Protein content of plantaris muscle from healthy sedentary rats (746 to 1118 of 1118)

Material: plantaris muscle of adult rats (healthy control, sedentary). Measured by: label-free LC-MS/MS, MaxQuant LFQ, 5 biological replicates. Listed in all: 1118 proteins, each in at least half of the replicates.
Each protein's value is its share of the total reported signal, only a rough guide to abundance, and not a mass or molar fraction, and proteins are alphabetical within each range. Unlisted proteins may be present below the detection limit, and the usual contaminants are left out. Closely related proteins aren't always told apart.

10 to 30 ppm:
A0A096MIX1
Acot13 (Acyl-CoA thioesterase 13)
Actr3 (Actin-related protein 3)
Akr1c15 (Aldo-keto reductase family 1 member C15)
Alpk3 (Alpha-protein kinase 3)
Cap1 (Adenylyl cyclase-associated protein 1)
Coq10a (Coenzyme Q-binding protein COQ10 homolog B, mitochondrial)
Csnk2a1 (Casein kinase II subunit alpha)
Ddb1 (DNA damage-binding protein 1)
Dynlrb1 (Dynein light chain roadblock-type 1)
Eif2a (Eukaryotic translation initiation factor 2A)
Eif4g1 (Eukaryotic translation initiation factor 4 gamma 1)
Hsp90b1 (Endoplasmin)
Itgb1 (Integrin beta-1)
Letm1 (Mitochondrial proton/calcium exchanger protein)
Nefl (Neurofilament light polypeptide)
Nexn (Nexilin)
Palld
Pc (Pyruvate carboxylase, mitochondrial)
Pcca (Propionyl-CoA carboxylase alpha chain, mitochondrial)
Pcyox1 (Prenylcysteine oxidase 1)
Pip4k2b (Phosphatidylinositol 5-phosphate 4-kinase type-2 beta)
Ppa2 (inorganic diphosphatase)
Psma6 (Proteasome subunit alpha type-6)
Psmc1 (26S proteasome regulatory subunit 4)
Q642A4 (UPF0598 protein C8orf82 homolog)
Rab21 (Ras-related protein Rab-21)
Rpl12 (Large ribosomal subunit protein uL11)
Rpl9 (Large ribosomal subunit protein uL6)
Rps13 (Small ribosomal subunit protein uS15)
Serpina3l (Serine protease inhibitor A3L)
Tns1 (Tensin 1)

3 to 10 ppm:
Aamdc (Mth938 domain-containing protein)
Abce1 (ATP binding cassette subfamily E member 1)
Ablim2 (Actin-binding LIM protein 2)
Acacb (acetyl-CoA carboxylase)
Acad10
Acadsb (Short/branched chain specific acyl-CoA dehydrogenase, mitochondrial)
Acss1 (Acetyl-coenzyme A synthetase)
Actn1 (Alpha-actinin-1)
Actr1b (Beta-centractin)
Actr2 (Actin-related protein 2)
Adprh (ADP-ribosylhydrolase ARH1)
Adprhl1 (Inactive ADP-ribosyltransferase ARH2)
Afg3l2 (AFG3 like matrix AAA peptidase subunit 2)
Ak3 (GTP:AMP phosphotransferase AK3, mitochondrial)
Alkbh3 (Alpha-ketoglutarate-dependent dioxygenase alkB homolog 3)
Anxa7 (Annexin)
Ap2a2 (AP-2 complex subunit alpha-2)
Apeh (Acylamino-acid-releasing enzyme)
Apoe (Apolipoprotein E)
Apool (MICOS complex subunit)
Aqp1 (Aquaporin-1)
Armt1 (Damage-control phosphatase ARMT1)
Art3 (NAD(P)(+)--arginine ADP-ribosyltransferase)
Atad3a (ATPase family AAA domain-containing protein 3A)
Atl2 (Atlastin GTPase 2)
Atp6v1a (V-type proton ATPase catalytic subunit A)
Bckdha (2-oxoisovalerate dehydrogenase subunit alpha, mitochondrial)
Blvra (Biliverdin reductase A)
Bphl (Biphenyl hydrolase-like (Serine hydrolase))
Btf3 (Transcription factor BTF3)
Ca2 (Carbonic anhydrase 2)
Cand1 (Cullin-associated NEDD8-dissociated protein 1)
Canx (Calnexin)
Capn2 (Calpain-2 catalytic subunit)
Capn3 (Calpain-3)
Caprin1 (Caprin-1)
Capza1 (F-actin-capping protein subunit alpha-1)
Carnmt1 (Carnosine N-methyltransferase)
Cat (Catalase)
Ccdc47 (PAT complex subunit CCDC47)
Cct4 (T-complex protein 1 subunit delta)
Cct7 (T-complex protein 1 subunit eta)
Cdc37 (Hsp90 co-chaperone Cdc37)
Cdv3 (Protein CDV3 homolog)
Ces1c/Ces1f/Ces1e (Carboxylesterase 1C)
Chchd10 (Coiled-coil-helix-coiled-coil-helix domain containing 10)
Chchd2
Chordc1 (Cysteine and histidine-rich domain-containing protein 1)
Clic5 (Chloride intracellular channel protein 5)
Clip1 (CAP-Gly domain-containing linker protein 1)
Cnp (2',3'-cyclic-nucleotide 3'-phosphodiesterase)
Col15a1 (Collagen alpha-1(XV) chain)
Col4a1 (Collagen type IV alpha 1 chain)
Col4a2 (Collagen type IV alpha 2 chain)
Comtd1 (Catechol-O-methyltransferase domain containing 1)
Cops7a (COP9 signalosome subunit 7A)
Cops8 (COP9 signalosome complex subunit 8)
Cox5b (Cytochrome c oxidase subunit 5B, mitochondrial)
Crk (Adapter molecule crk)
Csrp1 (Cysteine and glycine-rich protein 1)
Ctsb (Cathepsin B)
Cyrib (Fam49b protein)
D2hgdh (D-2-hydroxyglutarate dehydrogenase, mitochondrial)
Dctn1 (Dynactin subunit 1)
Dctn2 (Dynactin subunit 2)
Ddx39b (Spliceosome RNA helicase Ddx39b)
Dffa (DNA fragmentation factor subunit alpha)
Diaph1 (Protein diaphanous homolog 1)
Dnaja2 (DnaJ homolog subfamily A member 2)
Dnajb4 (DnaJ heat shock protein family (Hsp40) member B4)
Dnajb5 (Heat shock cognate 40)
Dnajc11
Dpt (Dermatopontin)
Dstn (Destrin)
Dtna (Dystrobrevin)
Dynll2 (Dynein light chain 2, cytoplasmic)
Echdc1 (Ethylmalonyl-CoA decarboxylase)
Echdc2 (Enoyl CoA hydratase domain containing 2)
Eef1b2 (Elongation factor 1-beta)
Eef2k (Eukaryotic elongation factor 2 kinase)
Eif2s1 (Eukaryotic translation initiation factor 2 subunit 1)
Eif3d (Eukaryotic translation initiation factor 3 subunit D)
Eif3i (Eukaryotic translation initiation factor 3 subunit I)
Eif3j (Eukaryotic translation initiation factor 3 subunit J)
Eif4e (Eukaryotic translation initiation factor 4E)
Eif5 (Eukaryotic translation initiation factor 5)
Eloc (Elongin-C)
Endog
Eno2 (Gamma-enolase)
Ethe1
Fahd2a (Oxaloacetate tautomerase Fahd2a, mitochondrial)
Farsa (Phenylalanine--tRNA ligase alpha subunit)
Fermt2 (Fermitin family homolog 2 (Drosophila))
Fetub (Fetuin-B)
Fgb (Fibrinogen beta chain)
Fgg (Fibrinogen gamma chain)
Flnb (Filamin B)
Fn1 (Fibronectin)
Fuom (Fucose mutarotase)
Fus (Fus RNA binding protein)
Glod4 (Glyoxalase domain-containing protein 4)
Glrx (Glutaredoxin-1)
Gls (Glutaminase kidney isoform, mitochondrial)
Gpd1l (Glycerol-3-phosphate dehydrogenase [NAD(+)])
Grb2 (Growth factor receptor-bound protein 2)
Grpel1 (GrpE protein homolog 1, mitochondrial)
H1-0 (Histone H1.0)
H2az1 (Histone H2A.Z)
H4f3 (H1.3 linker histone, cluster member)
Hagh (Hydroxyacylglutathione hydrolase, mitochondrial)
Hars1 (Histidine--tRNA ligase, cytoplasmic)
Hdgf (Hepatoma-derived growth factor)
Hdhd2 (Haloacid dehalogenase-like hydrolase domain-containing protein 2)
Hdlbp (Vigilin)
Higd1a (HIG1 domain family member 1A, mitochondrial)
Hint2 (Histidine triad nucleotide binding protein 2)
Hk2 (Hexokinase-2)
Hmgb1 (High mobility group protein B1)
Hmgcl (Hydroxymethylglutaryl-CoA lyase, mitochondrial)
Hnrnpa1 (Heterogeneous nuclear ribonucleoprotein A1)
Hnrnpa3 (Heterogeneous nuclear ribonucleoprotein A3)
Hnrnpd (Heterogeneous nuclear ribonucleoprotein D0)
Hp (Haptoglobin)
Hprt1 (Hypoxanthine-guanine phosphoribosyltransferase)
Hsp90aa1 (Heat shock protein HSP 90-alpha)
Ilk (Scaffold protein ILK)
Impa1 (Inositol monophosphatase 1)
Isoc1 (Isochorismatase domain-containing protein 1)
Itpa (Inosine triphosphate pyrophosphatase)
Kif5b (Kinesin-1 heavy chain)
Kpna3 (Importin subunit alpha)
Kpna5 (Importin subunit alpha-6)
Ktn1 (Kinectin 1)
Lancl1 (Glutathione S-transferase LANCL1)
Lap3 (Cytosol aminopeptidase)
Limch1 (LIM and calponin homology domains 1)
M0RAU4
Macroh2a1 (Core histone macro-H2A.1)
Map1 (T-kininogen 1)
Map2k1 (Dual specificity mitogen-activated protein kinase kinase 1)
Map2k2 (Dual specificity mitogen-activated protein kinase kinase 2)
Map2k4 (Dual specificity mitogen-activated protein kinase kinase 4)
Map3k20 (Mitogen-activated protein kinase kinase kinase 20)
Mapre2 (Microtubule-associated protein RP/EB family member 2)
Mavs (Mitochondrial antiviral-signaling protein)
Mbnl2 (Muscleblind-like protein 2)
Me1 (NADP-dependent malic enzyme)
Metap1 (Methionine aminopeptidase)
Mlip (Muscular LMNA-interacting protein)
Mmut (Methylmalonyl-CoA mutase, mitochondrial)
Mri1 (Methylthioribose-1-phosphate isomerase)
Mtfp1
Mtm1 (Myotubularin)
Mug1 (Murinoglobulin-1)
Mustn1 (Musculoskeletal embryonic nuclear protein 1)
Myh10 (Myosin-10)
Myh14 (Myosin heavy chain 14)
Myo18a (Unconventional myosin-XVIIIa)
Myo1c (Unconventional myosin-Ic)
Nars1 (Asparagine--tRNA ligase, cytoplasmic)
Nedd4 (E3 ubiquitin-protein ligase NEDD4)
Nedd8 (Ubiquitin-like protein NEDD8)
Nfs1 (Cysteine desulfurase)
Nmt1 (Glycylpeptide N-tetradecanoyltransferase 1)
Nploc4 (Nuclear protein localization protein 4 homolog)
Nras/Hras/Kras (GTPase NRas)
Osgep (tRNA N6-adenosine threonylcarbamoyltransferase)
Ostf1 (Osteoclast-stimulating factor 1)
Paics (Bifunctional phosphoribosylaminoimidazole carboxylase/phosphoribosylaminoimidazole succinocarboxamide synthetase)
Pcbp3 (Poly(RC) binding protein 3)
Pcyt2 (Ethanolamine-phosphate cytidylyltransferase)
Pdk4 ([Pyruvate dehydrogenase (acetyl-transferring)] kinase isozyme 4, mitochondrial)
Pdp1 ([Pyruvate dehydrogenase [acetyl-transferring]]-phosphatase 1, mitochondrial)
Pgm5 (Phosphoglucomutase-like protein 5)
Pin1 (Peptidyl-prolyl cis-trans isomerase)
Pkia (cAMP-dependent protein kinase inhibitor alpha)
Plaa (Phospholipase A-2-activating protein)
Plg (Plasminogen)
Plpbp (Pyridoxal phosphate homeostasis protein)
Pm20d2 (Xaa-Arg dipeptidase)
Pmm2 (Phosphomannomutase)
Pmpca (Mitochondrial-processing peptidase subunit alpha)
Polr2h (DNA-directed RNA polymerases I, II, and III subunit RPABC3)
Ppa1 (inorganic diphosphatase)
Ppif (Peptidyl-prolyl cis-trans isomerase F, mitochondrial)
Ppp1r12b (Protein phosphatase 1 regulatory subunit)
Ppp1r7 (Protein phosphatase 1 regulatory subunit 7)
Ppp2r2a (Serine/threonine-protein phosphatase 2A 55 kDa regulatory subunit B alpha isoform)
Ppp3ca (Protein phosphatase 3 catalytic subunit alpha)
Prep (Prolyl endopeptidase)
Prob1 (Proline-rich basic protein 1)
Prph (Peripherin)
Prxl2a (Peroxiredoxin-like 2A)
Psma3 (Proteasome subunit alpha type-3)
Psma4 (Proteasome subunit alpha type-4)
Psma7 (Proteasome subunit alpha type-7)
Psmb1 (Proteasome subunit beta type-1)
Psmb4 (Proteasome subunit beta type-4)
Psmc5 (26S proteasome regulatory subunit 8)
Psmd1 (26S proteasome non-ATPase regulatory subunit 1)
Psmd11 (26S proteasome non-ATPase regulatory subunit 11)
Psmd12 (26S proteasome non-ATPase regulatory subunit 12)
Psmd13 (26S proteasome non-ATPase regulatory subunit 13)
Psmd4
Psmd5 (26S proteasome non-ATPase regulatory subunit 5)
Psme2 (Proteasome activator complex subunit 2)
Ptges2 (Prostaglandin E synthase 2)
Ptrh2
Pura (Transcriptional activator protein Pur-alpha)
Pxn (Paxillin)
Qars1 (Glutamine--tRNA ligase)
Rab18 (Ras-related protein Rab-18)
Rab1A (Ras-related protein Rab-1A)
Rab1b (Ras-related protein Rab-1B)
Rab2a (Ras-related protein Rab-2A)
Rack1 (Small ribosomal subunit protein RACK1)
Rdx (Radixin)
Rpl10 (Large ribosomal subunit protein uL16)
Rpl10a (Large ribosomal subunit protein uL1)
Rpl14 (Large ribosomal subunit protein eL14)
Rpl24 (Large ribosomal subunit protein eL24)
Rpl30 (Large ribosomal subunit protein eL30)
Rpl5 (Large ribosomal subunit protein uL18)
Rpn1 (Dolichyl-diphosphooligosaccharide--protein glycosyltransferase subunit 1)
Rps10 (Small ribosomal subunit protein eS10)
Rps16 (Small ribosomal subunit protein uS9)
Rps20 (Small ribosomal subunit protein uS10)
Rps25 (Small ribosomal subunit protein eS25)
Rps28 (Small ribosomal subunit protein eS28)
Rps3 (Small ribosomal subunit protein uS3)
Rtca (RNA 3'-terminal phosphate cyclase)
Rtn4ip1
S100a11 (Protein S100-A11)
Sccpdh (Saccharopine dehydrogenase-like oxidoreductase)
Sdhd (Succinate dehydrogenase [ubiquinone] cytochrome b small subunit, mitochondrial)
Sec23a (Protein transport protein SEC23)
Selenof (Selenoprotein F)
Septin2 (Septin-2)
Serpinc1 (Antithrombin-III)
Setd7 (Histone-lysine N-methyltransferase SETD7)
Sgcd (Sarcoglycan, delta)
Sh3glb1 (Endophilin-B1)
Sirt2 (NAD-dependent protein deacetylase sirtuin-2)
Sirt3 (NAD-dependent protein deacetylase)
Skp1 (S-phase kinase-associated protein 1)
Slc25a42 (Mitochondrial coenzyme A transporter SLC25A42)
St13 (Hsc70-interacting protein)
Strap (Serine-threonine kinase receptor-associated protein)
Suclg2 (Succinate--CoA ligase [GDP-forming] subunit beta, mitochondrial)
Sult1a1 (Sulfotransferase 1A1)
Suox (Sulfite oxidase, mitochondrial)
Svil (Supervillin)
Tagln (Transgelin)
Tbc1d4 (TBC1 domain family member 4)
Tbca (Tubulin-specific chaperone A)
Tfrc (Transferrin receptor protein 1)
Tgfbi (Transforming growth factor-beta-induced protein ig-h3)
Timm44 (Mitochondrial import inner membrane translocase subunit TIM44)
Tkt (Transketolase)
Tmed10 (Transmembrane emp24 domain-containing protein 10)
Tnmd (Tenomodulin)
Tnxb
Tomm22 (Mitochondrial import receptor subunit TOM22 homolog)
Tomm34 (Mitochondrial import receptor subunit TOM34)
Tppp (Tubulin polymerization-promoting protein)
Trap1 (Heat shock protein 75 kDa, mitochondrial)
Trdn (Triadin)
Trip10 (Cdc42-interacting protein 4)
Tubb2a/Tubb2b (Tubulin beta-2A chain)
Twf2 (Twinfilin actin-binding protein 2)
Txn2 (Thioredoxin, mitochondrial)
Txndc17 (Thioredoxin domain-containing protein 17)
Ubap2l
Ube2g1 (Ubiquitin-conjugating enzyme E2 G1)
Uchl3 (Ubiquitin carboxyl-terminal hydrolase isozyme L3)
Ufd1 (Ubiquitin recognition factor in ER-associated degradation protein 1)
Usp15 (Ubiquitin carboxyl-terminal hydrolase 15)
Usp4 (Ubiquitin carboxyl-terminal hydrolase 4)
Vamp5 (Vesicle-associated membrane protein 5)
Vps26a (Vacuolar protein sorting-associated protein 26A)
Yars1 (Tyrosine--tRNA ligase, cytoplasmic)
Ywhab (14-3-3 protein beta/alpha)
Ywhaq (14-3-3 protein theta)

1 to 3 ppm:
Adprs (ADP-ribosylhydrolase ARH3)
C4b (Complement C4B)
Capg (Macrophage-capping protein)
Cav3 (Caveolin-3)
Cbx3 (Chromobox 3)
Clybl (Citramalyl-CoA lyase, mitochondrial)
Cpa3 (Mast cell carboxypeptidase A)
Crip1 (Cysteine-rich protein 1)
Cul3 (Cullin-3)
Dars1 (Aspartate--tRNA ligase, cytoplasmic)
Dusp23 (Dual specificity protein phosphatase 23)
Ehd4 (EH-domain containing 4)
Eif4g2
Elob (Elongin-B)
Fadd (FAS-associated death domain protein)
Gart (Trifunctional purine biosynthetic protein adenosine-3)
Ggt5 (Glutathione hydrolase 5 proenzyme)
Hdhd5 (Haloacid dehalogenase like hydrolase domain containing 5)
Ighm (Immunoglobulin heavy constant epsilon)
Lama5 (Laminin subunit alpha-5)
Lrp1 (Prolow-density lipoprotein receptor-related protein 1)
Map2 (Microtubule-associated protein 2)
Mrps5 (Small ribosomal subunit protein uS5m)
Mtdh (Protein LYRIC)
Mtfr1l (Mitochondrial fission regulator 1-like)
Nde1/Ndel1 (Nuclear distribution protein nudE homolog 1)
Nono (Non-POU domain-containing octamer-binding protein)
Npepl1 (Aminopeptidase-like 1)
Ociad1 (OCIA domain-containing protein 1)
Osbp (Oxysterol-binding protein)
Ppm1a/Ppm1b (Protein phosphatase 1A)
Psmd9 (26S proteasome non-ATPase regulatory subunit 9)
Ptpla
Rpl8 (Large ribosomal subunit protein uL2)
Rps11 (Small ribosomal subunit protein uS17)
S100a6 (Protein S100-A6)
Sec13 (Protein SEC13 homolog)
Sfpq
Sh3bgr (SH3 domain-binding glutamic acid-rich-like protein)
Stim1 (Stromal interaction molecule 1)
Taldo1 (Transaldolase)
Thnsl2 (Threonine synthase-like 2)
Timm50 (Mitochondrial import inner membrane translocase subunit TIM50)
Tinagl1 (Tubulointerstitial nephritis antigen-like)
Tubb3 (Tubulin beta-3 chain)
Ube2b (Ubiquitin-conjugating enzyme E2 B)
Ubr3 (E3 ubiquitin-protein ligase)
Urod (Uroporphyrinogen decarboxylase)
Vat1 (Synaptic vesicle membrane protein VAT-1 homolog)
Vps35 (Vacuolar protein sorting-associated protein 35)

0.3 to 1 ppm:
Cul4a (Cullin-4A)
Dync1i2 (Cytoplasmic dynein 1 intermediate chain 2)
Gpcpd1 (Glycerophosphocholine phosphodiesterase GPCPD1)
Pafah1b1 (Platelet-activating factor acetylhydrolase IB subunit alpha)
Rpl17 (Large ribosomal subunit protein uL22)
Stoml2 (Stomatin-like protein 2, mitochondrial)
Uba3 (NEDD8-activating enzyme E1 catalytic subunit)
Xirp2 (Xin actin-binding repeat-containing protein 2)